**THOC2 – THO complex subunit 2, Sus scrofa [A0A287AC85]**

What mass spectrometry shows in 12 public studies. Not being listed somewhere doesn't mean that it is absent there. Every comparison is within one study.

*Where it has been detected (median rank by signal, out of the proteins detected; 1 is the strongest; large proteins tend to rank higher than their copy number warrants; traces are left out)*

* granulosa cells; no. 1000 of 3700 (2 studies, 940 to 1100)
* stomach fundus; no. 1300 of 2400 (1 study)
* pancreatic ductal organoids; no. 2400 of 8300 (1 study)
* peripheral blood mononuclear cells; no. 1400 of 2800 (1 study)
* kidney; no. 1800 of 3300 (1 study)
* lung; no. 2500 of 6100 (1 study)
* endometrium; no. 2300 of 5100 (1 study)
* ileum; no. 1900 of 3300 (1 study)
* liver; no. 3200 of 5600 (1 study)
* pancreas; no. 3600 of 6500 (2 studies, 3500 to 3600)
* anterior pituitary cells; no. 4000 of 6400 (1 study)